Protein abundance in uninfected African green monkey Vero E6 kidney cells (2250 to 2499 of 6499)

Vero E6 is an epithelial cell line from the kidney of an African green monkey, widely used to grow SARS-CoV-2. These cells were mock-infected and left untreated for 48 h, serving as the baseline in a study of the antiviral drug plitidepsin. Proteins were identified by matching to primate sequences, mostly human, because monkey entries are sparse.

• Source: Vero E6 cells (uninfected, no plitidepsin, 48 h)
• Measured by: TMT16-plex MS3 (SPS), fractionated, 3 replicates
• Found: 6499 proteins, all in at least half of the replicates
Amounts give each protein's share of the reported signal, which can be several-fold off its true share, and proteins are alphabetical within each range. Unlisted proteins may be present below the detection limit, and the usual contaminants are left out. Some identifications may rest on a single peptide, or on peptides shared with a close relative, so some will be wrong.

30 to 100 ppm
Gene	Name	Matched species
AARS2	Alanine--tRNA ligase, mitochondrial	Homo sapiens
ACSS2	Acetyl-coenzyme A synthetase, cytoplasmic	Homo sapiens
ADK	Adenosine kinase	Homo sapiens
ADSL	Adenylosuccinate lyase	Macaca fascicularis
ADSS1	Adenylosuccinate synthetase isozyme 1	Homo sapiens
AKAP13	A-kinase anchor protein 13	Homo sapiens
AKAP8	A-kinase anchor protein 8	Homo sapiens
AKT2	RAC-beta serine/threonine-protein kinase	Homo sapiens
ANK2	Ankyrin-2	Homo sapiens
ANKHD1	Ankyrin repeat and KH domain-containing protein 1	Homo sapiens
APPL1	DCC-interacting protein 13-alpha	Homo sapiens
ARHGAP17	Rho GTPase-activating protein 17	Homo sapiens
ARHGAP5	Rho GTPase-activating protein 5	Homo sapiens
ARHGEF28	Rho guanine nucleotide exchange factor 28	Homo sapiens
ARID2	AT-rich interactive domain-containing protein 2	Homo sapiens
ARMCX3	Armadillo repeat-containing X-linked protein 3	Pongo abelii
ARPC1A	Actin-related protein 2/3 complex subunit 1A	Homo sapiens
ASNS	Asparagine synthetase [glutamine-hydrolyzing]	Pongo abelii
ATP2B4	Plasma membrane calcium-transporting ATPase 4	Homo sapiens
BCAS3	BCAS3 microtubule associated cell migration factor	Homo sapiens
BICD2	Protein bicaudal D homolog 2	Homo sapiens
BMS1	Ribosome biogenesis protein BMS1 homolog	Homo sapiens
CACHD1	VWFA and cache domain-containing protein 1	Homo sapiens
CAPN5	Calpain-5	Homo sapiens
CBR4	3-oxoacyl-[acyl-carrier-protein] reductase	Homo sapiens
CCDC134	Coiled-coil domain-containing protein 134	Homo sapiens
CCDC22	Coiled-coil domain-containing protein 22	Homo sapiens
CDH17	Cadherin-17	Homo sapiens
CDK12	Cyclin-dependent kinase 12	Homo sapiens
CENPV	Centromere protein V	Homo sapiens
CHD1L	Chromodomain-helicase-DNA-binding protein 1-like	Homo sapiens
CHMP4A	Charged multivesicular body protein 4a	Homo sapiens
CHMP6	Charged multivesicular body protein 6	Homo sapiens
CHTF18	Chromosome transmission fidelity protein 18 homolog	Homo sapiens
CIAPIN1	Anamorsin	Homo sapiens
CISD3	CDGSH iron-sulfur domain-containing protein 3, mitochondrial	Homo sapiens
CLP1	Polyribonucleotide 5'-hydroxyl-kinase Clp1	Homo sapiens
CLU	Clusterin	Homo sapiens
CMSS1	Protein CMSS1	Homo sapiens
CNPY2	Protein canopy homolog 2	Homo sapiens
COPS7B	COP9 signalosome complex subunit 7b	Homo sapiens
COX4I1	Cytochrome c oxidase subunit 4 isoform 1, mitochondrial	Theropithecus gelada
CPSF4	Cleavage and polyadenylation specificity factor subunit 4	Homo sapiens
CPT1A	Carnitine O-palmitoyltransferase 1, liver isoform	Homo sapiens
CTSC	Dipeptidyl peptidase 1	Macaca fascicularis
CYCS	Cytochrome c	Gorilla gorilla
CYP51A1	Lanosterol 14-alpha demethylase	Macaca fascicularis
DBR1	Lariat debranching enzyme	Homo sapiens
DCTN5	Dynactin subunit 5	Homo sapiens
DCTPP1	dCTP pyrophosphatase 1	Homo sapiens
DDX10	Probable ATP-dependent RNA helicase DDX10	Homo sapiens
DDX31	ATP-dependent DNA helicase DDX31	Homo sapiens
DDX54	ATP-dependent RNA helicase DDX54	Homo sapiens
DDX56	Probable ATP-dependent RNA helicase DDX56	Homo sapiens
DENND1A	DENN domain-containing protein 1A	Homo sapiens
DHRS11	Dehydrogenase/reductase SDR family member 11	Homo sapiens
DHX38	Pre-mRNA-splicing factor ATP-dependent RNA helicase PRP16	Homo sapiens
DLAT	Dihydrolipoyllysine-residue acetyltransferase component of pyruvate dehydrogenase complex, mitochondrial	Homo sapiens
DNAJC11	DnaJ homolog subfamily C member 11	Pongo abelii
DSG2	Desmoglein-2	Homo sapiens
EHHADH	Peroxisomal bifunctional enzyme	Homo sapiens
EIF2B3	Translation initiation factor eIF2B subunit gamma	Macaca fascicularis
EIF2B5	Translation initiation factor eIF2B subunit epsilon	Homo sapiens
EIF4E	Eukaryotic translation initiation factor 4E	Homo sapiens
EPB41	Protein 4.1	Homo sapiens
EPDR1	Mammalian ependymin-related protein 1	Macaca fascicularis
EPHX1	Epoxide hydrolase 1	Homo sapiens
EPN1	Epsin-1	Homo sapiens
EPPK1	Epiplakin	Homo sapiens
ERBB2	Receptor tyrosine-protein kinase erbB-2	Homo sapiens
ETHE1	Persulfide dioxygenase ETHE1, mitochondrial	Homo sapiens
EXOC8	Exocyst complex component 8	Homo sapiens
EXOSC7	Exosome complex component RRP42	Homo sapiens
EXOSC8	Exosome complex component RRP43	Homo sapiens
F11R	Junctional adhesion molecule A	Homo sapiens
FAF1	FAS-associated factor 1	Homo sapiens
FAF2	FAS-associated factor 2	Homo sapiens
FAM162A	Protein FAM162A	Homo sapiens
FHOD1	FH1/FH2 domain-containing protein 1	Homo sapiens
FKBP11	Peptidyl-prolyl cis-trans isomerase FKBP11	Homo sapiens
FNDC3A	Fibronectin type-III domain-containing protein 3A	Pongo abelii
FRYL	Protein furry homolog-like	Homo sapiens
FSD1	Fibronectin type III and SPRY domain-containing protein 1	Macaca fascicularis
FTO	Alpha-ketoglutarate-dependent dioxygenase FTO	Homo sapiens
GABARAP	Gamma-aminobutyric acid receptor-associated protein	Homo sapiens
GAN	Gigaxonin	Homo sapiens
GATD3	Glutamine amidotransferase-like class 1 domain-containing protein 3, mitochondrial	Homo sapiens
GCLC	Glutamate--cysteine ligase catalytic subunit	Homo sapiens
GGPS1	Geranylgeranyl pyrophosphate synthase	Homo sapiens
GIPC1	PDZ domain-containing protein GIPC1	Homo sapiens
GIT2	ARF GTPase-activating protein GIT2	Homo sapiens
GNPAT	Dihydroxyacetone phosphate acyltransferase	Homo sapiens
GOLM1	Golgi membrane protein 1	Homo sapiens
GPATCH1	G patch domain-containing protein 1	Homo sapiens
GPATCH8	G patch domain-containing protein 8	Homo sapiens
GPHN	Gephyrin	Homo sapiens
GRHPR	Glyoxylate reductase/hydroxypyruvate reductase	Homo sapiens
GRIPAP1	GRIP1-associated protein 1	Homo sapiens
GTF3C3	General transcription factor 3C polypeptide 3	Homo sapiens
H1-3	Histone H1.3	Homo sapiens
H2AX	Histone H2AX	Homo sapiens
HEATR3	HEAT repeat-containing protein 3	Homo sapiens
HERC4	Probable E3 ubiquitin-protein ligase HERC4	Homo sapiens
HEXIM1	Protein HEXIM1	Homo sapiens
HIBCH	3-hydroxyisobutyryl-CoA hydrolase, mitochondrial	Homo sapiens
HMGN2	Non-histone chromosomal protein HMG-17	Homo sapiens
HTRA1	Serine protease HTRA1	Homo sapiens
IMP4	U3 small nucleolar ribonucleoprotein protein IMP4	Homo sapiens
IPO11	Importin-11	Homo sapiens
ITGA2	Integrin alpha-2	Homo sapiens
JAK1	Tyrosine-protein kinase JAK1	Homo sapiens
KIAA1671	Uncharacterized protein KIAA1671	Homo sapiens
KIF1C	Kinesin-like protein KIF1C	Homo sapiens
KIF23	Kinesin-like protein KIF23	Homo sapiens
LAMA5	Laminin subunit alpha-5	Homo sapiens
LDAH	Lipid droplet-associated hydrolase	Homo sapiens
LEMD2	LEM domain-containing protein 2	Homo sapiens
LIMCH1	LIM and calponin homology domains-containing protein 1	Homo sapiens
MAGED2	Melanoma-associated antigen D2	Homo sapiens
MAN1A2	Mannosyl-oligosaccharide 1,2-alpha-mannosidase IB	Homo sapiens
MAT2B	Methionine adenosyltransferase 2 subunit beta	Homo sapiens
MB21D2	Nucleotidyltransferase MB21D2	Homo sapiens
MCMBP	Mini-chromosome maintenance complex-binding protein	Homo sapiens
MED12	Mediator of RNA polymerase II transcription subunit 12	Homo sapiens
METTL13	eEF1A lysine and N-terminal methyltransferase	Homo sapiens
MGLL	Monoglyceride lipase	Homo sapiens
MICOS13	MICOS complex subunit MIC13	Homo sapiens
MLH1	DNA mismatch repair protein Mlh1	Homo sapiens
MRPL15	Large ribosomal subunit protein uL15m	Homo sapiens
MRPL22	Large ribosomal subunit protein uL22m	Homo sapiens
MRPL37	Large ribosomal subunit protein mL37	Homo sapiens
MRPL49	Large ribosomal subunit protein mL49	Homo sapiens
MT-CO2	Cytochrome c oxidase subunit 2	Chlorocebus sabaeus
NAGLU	Alpha-N-acetylglucosaminidase	Homo sapiens
NANS	N-acetylneuraminate-9-phosphate synthase	Homo sapiens
NAP1L4	Nucleosome assembly protein 1-like 4	Homo sapiens
NARS2	Asparaginyl-tRNA synthetase	Homo sapiens
NCBP3	Nuclear cap-binding protein subunit 3	Homo sapiens
NCOA2	Nuclear receptor coactivator 2	Homo sapiens
NDUFA2	NADH dehydrogenase [ubiquinone] 1 alpha subcomplex subunit 2	Macaca fascicularis
NDUFA7	NADH dehydrogenase [ubiquinone] 1 alpha subcomplex subunit 7	Gorilla gorilla
NDUFS3	NADH dehydrogenase [ubiquinone] iron-sulfur protein 3, mitochondrial	Gorilla gorilla
NFRKB	Nuclear factor related to kappa-B-binding protein	Homo sapiens
NHERF2	Na(+)/H(+) exchange regulatory cofactor NHE-RF2	Homo sapiens
NOC2L	Nucleolar complex protein 2 homolog	Homo sapiens
NQO1	NAD(P)H dehydrogenase [quinone] 1	Pongo abelii
NRDE2	Nuclear exosome regulator NRDE2	Homo sapiens
NUDCD1	NudC domain-containing protein 1	Homo sapiens
NUDCD2	NudC domain-containing protein 2	Homo sapiens
NUDT21	Cleavage and polyadenylation specificity factor subunit 5	Homo sapiens
NUP37	Nucleoporin Nup37	Homo sapiens
NUP58	Nucleoporin p58/p45	Homo sapiens
NUP62	Nuclear pore glycoprotein p62	Homo sapiens
NUP85	Nuclear pore complex protein Nup85	Homo sapiens
OS9	Protein OS-9	Homo sapiens
OSBPL9	Oxysterol-binding protein-related protein 9	Homo sapiens
PABPN1	Polyadenylate-binding protein 2	Homo sapiens
PACSIN3	Protein kinase C and casein kinase substrate in neurons protein 3	Homo sapiens
PAF1	RNA polymerase II-associated factor 1 homolog	Homo sapiens
PARD6B	Partitioning defective 6 homolog beta	Homo sapiens
PAX8	Paired box protein Pax-8	Homo sapiens
PDCD6	Programmed cell death protein 6	Homo sapiens
PEX14	Peroxisomal membrane protein PEX14	Homo sapiens
PGP	Glycerol-3-phosphate phosphatase	Homo sapiens
PGRMC1	Membrane-associated progesterone receptor component 1	Homo sapiens
PIGS	GPI-anchor transamidase component PIGS	Homo sapiens
PLCD3	1-phosphatidylinositol 4,5-bisphosphate phosphodiesterase delta-3	Homo sapiens
PLEKHA2	Pleckstrin homology domain-containing family A member 2	Homo sapiens
PNO1	RNA-binding protein PNO1	Homo sapiens
POLA1	DNA polymerase alpha catalytic subunit	Homo sapiens
POLD3	DNA polymerase delta subunit 3	Homo sapiens
POLR1C	DNA-directed RNA polymerases I and III subunit RPAC1	Homo sapiens
POLR3A	DNA-directed RNA polymerase III subunit RPC1	Homo sapiens
POP1	Ribonucleases P/MRP protein subunit POP1	Homo sapiens
PPHLN1	Periphilin-1	Homo sapiens
PPIL4	Peptidyl-prolyl cis-trans isomerase-like 4	Homo sapiens
PPP1R9B	Neurabin-2	Homo sapiens
PPP2R5A	Serine/threonine-protein phosphatase 2A 56 kDa regulatory subunit alpha isoform	Homo sapiens
PPP4C	Serine/threonine-protein phosphatase 4 catalytic subunit	Homo sapiens
PRKAG1	5'-AMP-activated protein kinase subunit gamma-1	Homo sapiens
PRKCI	Protein kinase C iota type	Homo sapiens
PSMD9	26S proteasome non-ATPase regulatory subunit 9	Homo sapiens
PSMF1	Proteasome inhibitor PI31 subunit	Homo sapiens
PTPRF	Receptor-type tyrosine-protein phosphatase F	Homo sapiens
RAB18	Ras-related protein Rab-18	Homo sapiens
RAB27B	Ras-related protein Rab-27B	Homo sapiens
RBM8A	RNA-binding protein 8A	Homo sapiens
RHPN2	Rhophilin-2	Homo sapiens
RIDA	2-iminobutanoate/2-iminopropanoate deaminase	Homo sapiens
RILPL1	RILP-like protein 1	Homo sapiens
RPF2	Ribosome production factor 2 homolog	Homo sapiens
RPL35	Large ribosomal subunit protein uL29	Homo sapiens
RPS6KA4	Ribosomal protein S6 kinase alpha-4	Homo sapiens
RTL1	Retrotransposon-like protein 1	Homo sapiens
RUFY3	Protein RUFY3	Homo sapiens
S100A2	Protein S100-A2	Homo sapiens
SACS	Sacsin	Homo sapiens
SCAF8	SR-related and CTD-associated factor 8	Homo sapiens
SCFD1	Sec1 family domain-containing protein 1	Homo sapiens
SEC24B	Protein transport protein Sec24B	Homo sapiens
SEMA3C	Semaphorin-3C	Homo sapiens
SEPTIN8	Septin-8	Homo sapiens
SH3BGRL	Adapter SH3BGRL	Homo sapiens
SLC35B2	Adenosine 3'-phospho 5'-phosphosulfate transporter 1	Homo sapiens
SMYD5	Protein-lysine N-trimethyltransferase SMYD5	Homo sapiens
SPAST	Spastin	Homo sapiens
SPTLC2	Serine palmitoyltransferase 2	Homo sapiens
SRSF10	Serine/arginine-rich splicing factor 10	Homo sapiens
STRN4	Striatin-4	Homo sapiens
SUN2	SUN domain-containing protein 2	Homo sapiens
TAF6	Transcription initiation factor TFIID subunit 6	Homo sapiens
TBC1D4	TBC1 domain family member 4	Homo sapiens
TBCA	Tubulin-specific chaperone A	Homo sapiens
THOC7	THO complex subunit 7	Homo sapiens
TMEM184C	Transmembrane protein 184C	Homo sapiens
TRAM1	Translocating chain-associated membrane protein 1	Homo sapiens
TRMT1	tRNA (guanine(26)-N(2))-dimethyltransferase	Homo sapiens
TRMT2A	tRNA (uracil-5-)-methyltransferase homolog A	Homo sapiens
TRMT5	tRNA (guanine(37)-N(1))-methyltransferase	Macaca mulatta
TRUB1	Pseudouridylate synthase TRUB1	Homo sapiens
TTC38	Tetratricopeptide repeat protein 38	Pongo abelii
TTC4	Tetratricopeptide repeat protein 4	Homo sapiens
TUBG1	Tubulin gamma-1 chain	Homo sapiens
UAP1	UDP-N-acetylhexosamine pyrophosphorylase	Homo sapiens
UAP1L1	UDP-N-acetylhexosamine pyrophosphorylase-like protein 1	Homo sapiens
UBQLN1	Ubiquilin-1	Homo sapiens
UBR1	E3 ubiquitin-protein ligase UBR1	Homo sapiens
UBR2	E3 ubiquitin-protein ligase UBR2	Homo sapiens
UBXN7	UBX domain-containing protein 7	Homo sapiens
URB1	Nucleolar pre-ribosomal-associated protein 1	Homo sapiens
USP10	Ubiquitin carboxyl-terminal hydrolase 10	Homo sapiens
USP15	Ubiquitin carboxyl-terminal hydrolase 15	Homo sapiens
USP48	Ubiquitin carboxyl-terminal hydrolase 48	Homo sapiens
UTP14A	U3 small nucleolar RNA-associated protein 14 homolog A	Homo sapiens
VARS2	Valine--tRNA ligase, mitochondrial	Macaca mulatta
VBP1	Prefoldin subunit 3	Homo sapiens
VPS18	Vacuolar protein sorting-associated protein 18 homolog	Homo sapiens
VPS33A	Vacuolar protein sorting-associated protein 33A	Homo sapiens
VPS33B	Vacuolar protein sorting-associated protein 33B	Homo sapiens
VPS35L	VPS35 endosomal protein-sorting factor-like	Pongo abelii
WNK1	Serine/threonine-protein kinase WNK1	Homo sapiens
YARS1	Tyrosine--tRNA ligase, cytoplasmic	Homo sapiens
YTHDF3	YTH domain-containing family protein 3	Homo sapiens
YY1	Transcriptional repressor protein YY1	Homo sapiens
ZC3H18	Zinc finger CCCH domain-containing protein 18	Homo sapiens
ZC3H4	Zinc finger CCCH domain-containing protein 4	Homo sapiens
ZC3HAV1L	Zinc finger CCCH-type antiviral protein 1-like	Homo sapiens
ZFP36L2	mRNA decay activator protein ZFP36L2	Homo sapiens
ZNF280C	Zinc finger protein 280C	Homo sapiens
ZNF618	Zinc finger protein 618	Homo sapiens